== hsp20-1 (Putative heat-shock protein Hsp20) in Nitrososphaera viennensis ==

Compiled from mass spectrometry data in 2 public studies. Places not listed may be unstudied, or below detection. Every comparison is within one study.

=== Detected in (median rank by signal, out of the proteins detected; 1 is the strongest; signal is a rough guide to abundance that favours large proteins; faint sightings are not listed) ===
  cultured cells	rank 620 of 1100 (2 studies, 410 to 830)

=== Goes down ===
  0.1 mM vs 2 mM inorganic carbon, with catalase — Nitrososphaera viennensis strain EN76 cultures — 2.6-fold (n=9)
  0 mM vs 0.25 mM inorganic carbon, with pyruvate — Nitrososphaera viennensis strain EN76 cultures — 2.1-fold (n=5)
  0.1 mM vs 0.25 mM inorganic carbon, with pyruvate — Nitrososphaera viennensis strain EN76 cultures — 2.5-fold (n=5)